GTP-binding protein Rheb (Rheb), Mus musculus (entries 1 to 165 of 330)

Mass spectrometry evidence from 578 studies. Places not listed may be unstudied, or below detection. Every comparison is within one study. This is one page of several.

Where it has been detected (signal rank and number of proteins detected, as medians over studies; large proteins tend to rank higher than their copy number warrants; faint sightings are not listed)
- Paneth cells (Mus musculus with Salmonella enterica) | no. 420 of 4600 (1 study)
- Paneth cells | no. 450 of 4600 (1 study)
- small cell lung cancer cells | no. 520 of 5700 (1 study)
- primary neurons | no. 800 of 9200 (1 study)
- hippocampal neurons | no. 1000 of 7300 (2 studies, 830 to 1200)
- tendon | no. 760 of 3600 (1 study)
- cultured microglia | no. 1100 of 7000 (1 study)
- hematopoietic progenitor cells | no. 1100 of 6600 (1 study)
- nucleus pulposus | no. 880 of 4300 (1 study)
- pancreatic cancer organoids | no. 970 of 5100 (1 study)
- nucleus accumbens | no. 1000 of 5400 (1 study)
- neuroblastoma tumor | no. 1300 of 8200 (2 studies, 1100 to 1500)
- frontal cortex | no. 950 of 4200 (3 studies, 730 to 1700)
- IMG microglial cells | no. 1300 of 7700 (2 studies, 1200 to 1400)
- tenocytes | no. 1200 of 6200 (1 study)
- spinal cord stem cell cultures | no. 1100 of 4900 (1 study)
- lens fiber cells | no. 750 of 2300 (1 study)
- immortalized macrophages | no. 1100 of 4900 (1 study)
- cortex | no. 1000 of 4200 (3 studies, 550 to 2800)
- GT1-7 cells | no. 970 of 3700 (1 study)
- gonadal white adipocytes | no. 1400 of 7600 (1 study)
- cortical neurons | no. 1100 of 4900 (9 studies, middle half 920 to 1600)
- spinal cord macrophages | no. 1500 of 8400 (1 study)
- thalamus | no. 1500 of 8800 (1 study)
- cone photoreceptors | no. 550 of 1100 (1 study)
- prefrontal cortex | no. 1200 of 5600 (4 studies, 860 to 2500)
- pericytes | no. 1200 of 5000 (1 study)
- retina | no. 1100 of 4500 (11 studies, middle half 1100 to 1300)
- peritoneal macrophages | no. 1400 of 6800 (1 study)
- corpus callosum | no. 1200 of 5100 (2 studies, 850 to 1600)
- embryo | no. 1300 of 5400 (2 studies, 52 to 2500)
- hippocampal graft (Homo sapiens with Mus musculus) | no. 1500 of 7600 (1 study)
- mast cells | no. 1400 of 6600 (1 study)
- olfactory bulb | no. 1200 of 4800 (2 studies, 990 to 1500)
- epididymal white adipose tissue | no. 1300 of 5500 (4 studies, 970 to 1400)
- hippocampus | no. 1200 of 4300 (40 studies, middle half 960 to 1600)
- muscle-tendon junction | no. 1100 of 3400 (1 study)
- subcutaneous adipose tissue | no. 1400 of 6200 (2 studies, 860 to 2000)
- cultured hippocampal neurons | no. 1200 of 4400 (1 study)
- pancreas | no. 1500 of 7000 (3 studies, 1300 to 1500)
- alveolar macrophages | no. 1200 of 4000 (1 study)
- spermatocytes | no. 1500 of 7000 (1 study)
- MH22a cells | no. 1500 of 6300 (1 study)
- dorsal root ganglion | no. 1700 of 7900 (3 studies, 1100 to 2000)
- thoracic aorta | no. 1700 of 7900 (1 study)
- reticulocytes | no. 950 of 2500 (1 study)
- fibroblasts | no. 1700 of 7900 (1 study)
- ear dermis | no. 860 of 2000 (1 study)
- Hoxb8-derived macrophages | no. 1400 of 5100 (2 studies, 1300 to 1500)
- visceral adipose tissue | no. 1600 of 6300 (2 studies, 900 to 2200)
- cerebellum | no. 1400 of 5500 (9 studies, middle half 1300 to 1700)
- brain | no. 1400 of 5400 (39 studies, middle half 1100 to 1700)
- sciatic nerve | no. 1400 of 5500 (6 studies, 1300 to 1900)
- Neuro-2a cells | no. 1700 of 7200 (2 studies, 790 to 2600)
- Th2 cells | no. 1700 of 7200 (1 study)
- NIH-3T3 cells | no. 1400 of 4600 (6 studies, 820 to 2000)
- tibialis anterior muscle | no. 1100 of 3000 (1 study)
- spinal cord neural stem cells | no. 1500 of 5400 (1 study)
- somites | no. 1800 of 7500 (1 study)
- gonadal adipose tissue | no. 1600 of 6400 (1 study)
- Pfa1 cells | no. 1300 of 4100 (1 study)
- calvarial osteoblasts | no. 1400 of 4800 (1 study)
- kidney medullary cells | no. 1400 of 4200 (1 study)
- gastric epithelial cells | no. 1400 of 4400 (1 study)
- hypothalamus | no. 1500 of 5000 (8 studies, middle half 1300 to 2000)
- astrocytes | no. 1800 of 6800 (2 studies, 1700 to 1800)
- striatum | no. 1600 of 5700 (7 studies, 970 to 2900)
- C2C12 cells | no. 1700 of 6100 (2 studies, 1400 to 1900)
- posterior presomitic mesoderm | no. 1800 of 7400 (1 study)
- lung fibroblasts | no. 1800 of 7100 (1 study)
- leukemia stem cells | no. 1700 of 6100 (2 studies, 1400 to 1900)
- embryonic fibroblasts | no. 1500 of 5000 (25 studies, middle half 1400 to 2100)
- pancreatic islets | no. 1700 of 5700 (6 studies, 990 to 3100)
- forebrain excitatory neurons | no. 1500 of 4700 (1 study)
- cardiac outflow tract | no. 1800 of 6200 (1 study)
- mixed forebrain culture | no. 1300 of 3300 (1 study)
- anterior presomitic mesoderm | no. 2000 of 7500 (1 study)
- Purkinje cells | no. 1200 of 2600 (1 study)
- subcutaneous white adipose tissue | no. 1800 of 6100 (3 studies, 1600 to 2100)
- soleus muscle | no. 1600 of 4800 (5 studies, 1100 to 2700)
- bone marrow | no. 2000 of 7600 (2 studies, 1400 to 2500)
- cerebral cortex | no. 1600 of 5000 (13 studies, middle half 1400 to 2300)
- splenic red pulp macrophages | no. 1800 of 6400 (1 study)
- adipose tissue | no. 1900 of 6500 (1 study)
- back skin dermis | no. 1000 of 1900 (1 study)
- MutuDC cells | no. 1900 of 6400 (1 study)
- MEF cells | no. 1700 of 5100 (1 study)
- paw skin | no. 1900 of 6900 (2 studies, 1900 to 2000)
- mIMCD3 cells | no. 1700 of 5400 (1 study)
- muscle | no. 1400 of 3500 (1 study)
- bone marrow-derived macrophages | no. 1700 of 5100 (11 studies, middle half 1400 to 1800)
- heart left ventricle | no. 1600 of 4600 (4 studies, 990 to 2300)
- brainstem | no. 1700 of 5000 (2 studies, 1500 to 1900)
- muscle stem cells | no. 1800 of 5900 (2 studies, 1800 to 1900)
- motor cortex | no. 1100 of 2100 (1 study)
- round spermatids | no. 1900 of 6100 (2 studies, 1700 to 2100)
- LM3 cells | no. 1800 of 5800 (1 study)
- brown adipose tissue | no. 1700 of 4700 (7 studies, 1400 to 2500)
- pancreatic cancer cells | no. 2000 of 7100 (1 study)
- lens | no. 1400 of 3100 (2 studies, 1300 to 1400)
- neural retina | no. 1900 of 6200 (2 studies, 1500 to 2400)
- natural killer cells | no. 1700 of 4600 (2 studies, 1500 to 1800)
- ML-1 cells | no. 2100 of 7000 (1 study)
- BMA3.1A7 cells | no. 1800 of 5500 (1 study)
- circle of Willis | no. 1600 of 4000 (1 study)
- microglia | no. 2000 of 6000 (9 studies, middle half 1500 to 2500)
- embryo head | no. 2200 of 7400 (1 study)
- medial prefrontal cortex | no. 1200 of 2400 (1 study)
- right ventricle | no. 1800 of 4900 (3 studies, 1000 to 2000)
- lung neutrophils | no. 1700 of 4200 (1 study)
- CLU177 cells | no. 1700 of 4100 (1 study)
- lung tumor | no. 1800 of 5000 (2 studies, 1700 to 2000)
- macrophages | no. 1900 of 5500 (2 studies, 980 to 2900)
- bEnd.3 cells | no. 1900 of 5300 (2 studies, 1800 to 2000)
- midbrain | no. 1900 of 5100 (1 study)
- glomeruli | no. 2600 of 9700 (1 study)
- cortical thymic epithelial cells | no. 1400 of 2900 (1 study)
- bone marrow-derived macrophages (Mus musculus with Mycobacterium avium) | no. 1200 of 2100 (1 study)
- colon | no. 2100 of 6100 (6 studies, 1100 to 2900)
- cardiac endothelial cells | no. 1200 of 2100 (1 study)
- pulmonary artery smooth muscle cells | no. 1300 of 2200 (1 study)
- RAW264.7 cells | no. 1900 of 5100 (4 studies, 250 to 3400)
- embryonic cerebral cortex | no. 2100 of 6200 (2 studies, 1700 to 2600)
- ventral tegmental area | no. 1500 of 3200 (1 study)
- lung | no. 2100 of 6000 (16 studies, middle half 1800 to 2500)
- kidney | no. 2100 of 5900 (16 studies, middle half 1800 to 2700)
- hepatocytes | no. 2400 of 7600 (3 studies, 1100 to 2600)
- submandibular gland | no. 1700 of 3900 (1 study)
- lung tumor-derived cells | no. 1200 of 1800 (1 study)
- lineage-negative bone marrow cells | no. 1700 of 4000 (1 study)
- skin fibroblasts | no. 2000 of 5400 (1 study)
- liver sinusoidal endothelial cells | no. 2200 of 6500 (1 study)
- Hepa 1-6 cells | no. 2200 of 6100 (2 studies, 1200 to 3100)
- sublingual gland | no. 1700 of 3900 (1 study)
- peritoneal mast cells | no. 1900 of 4700 (1 study)
- cardiomyocytes | no. 2100 of 5800 (2 studies, 1700 to 2600)
- bone marrow-derived dendritic cells | no. 1600 of 3200 (1 study)
- forebrain | no. 2500 of 7600 (1 study)
- lung adenocarcinoma cells | no. 2100 of 5500 (1 study)
- heart | no. 1900 of 4400 (21 studies, middle half 1600 to 2400)
- intestine | no. 2500 of 7600 (3 studies, 2500 to 3300)
- J774A.1 cells | no. 2200 of 5900 (1 study)
- testis | no. 2100 of 5500 (8 studies, middle half 2000 to 2300)
- synovial fluid | no. 1300 of 2000 (1 study)
- right atrium | no. 2100 of 5500 (2 studies, 1800 to 2500)
- thymus | no. 2600 of 7900 (2 studies, 1800 to 3300)
- immortalized bone marrow-derived macrophages | no. 2100 of 5400 (2 studies, 1800 to 2400)
- NSC-34 cells | no. 2300 of 6300 (1 study)
- spermatogonia | no. 2500 of 7300 (1 study)
- RAW264.7 cells (Mus musculus with Streptococcus suis) | no. 1600 of 2800 (1 study)
- ovary | no. 2500 of 6900 (2 studies, 2300 to 2600)
- spleen | no. 2500 of 7000 (10 studies, middle half 2100 to 2600)
- Th17 cells | no. 2300 of 6000 (1 study)
- LLC cells | no. 2200 of 5500 (1 study)
- lymph node fibroblastic reticular cells | no. 1600 of 2800 (1 study)
- bone marrow inflammatory monocytes | no. 2500 of 6700 (1 study)
- left ventricle | no. 2100 of 4900 (4 studies, 1000 to 2600)
- cortico-hippocampal neurons | no. 1900 of 3800 (1 study)
- skeletal muscle | no. 1900 of 3800 (8 studies, middle half 1400 to 2300)
- cortical astrocytes | no. 2500 of 6500 (1 study)
- preosteoclasts | no. 2300 of 5600 (1 study)
- brain endothelial cells | no. 2000 of 4300 (5 studies, 1800 to 2200)
- bone marrow monocytes | no. 2000 of 4100 (1 study)
- MPC3 cells | no. 1500 of 2500 (1 study)
- quadriceps muscle | no. 2000 of 4200 (2 studies, 1300 to 2700)